mbtE – Peptide synthetase MbtE (peptide synthase) in Mycobacterium tuberculosis

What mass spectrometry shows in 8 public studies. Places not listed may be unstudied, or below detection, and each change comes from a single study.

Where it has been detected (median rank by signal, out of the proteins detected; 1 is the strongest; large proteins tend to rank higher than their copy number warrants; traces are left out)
cultured cells [rank 1200 of 2300 (8 studies, middle half 830 to 1400)]

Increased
telaprevir vs untreated — cell pellets of Mycobacterium tuberculosis cultures — 3.2-fold (n=3)
streptomycin and telaprevir vs streptomycin alone — cell pellets of Mycobacterium tuberculosis cultures — 2.6-fold (n=3)

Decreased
corramycin (0.125x MIC, 5 d) vs DMSO — Mycobacterium tuberculosis H37Ra cells grown in 7H9 medium with OADC — 1.5-fold (n=4)
acid stress pH 4.5 vs pH 6.5 — cell lysate of Mycobacterium tuberculosis clinical isolate S169 cultures — 2.7-fold (n=3)